## Toxoplasma gondii Transmembrane protein (TGGT1_312150)

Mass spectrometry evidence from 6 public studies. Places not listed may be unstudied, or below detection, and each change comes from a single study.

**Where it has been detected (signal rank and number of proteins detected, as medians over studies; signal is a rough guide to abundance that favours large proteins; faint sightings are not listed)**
tachyzoites  #530 of 4400 (3 studies, 500 to 580)
cultured cells  #600 of 2600 (1 study)

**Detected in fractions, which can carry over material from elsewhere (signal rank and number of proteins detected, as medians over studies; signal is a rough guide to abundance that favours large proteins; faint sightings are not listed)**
tachyzoites, cytoskeleton  #290 of 980 (1 study)

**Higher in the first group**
Toxoplasma gondii infection vs uninfected — cultured human cells — quantified only in infected (n=6)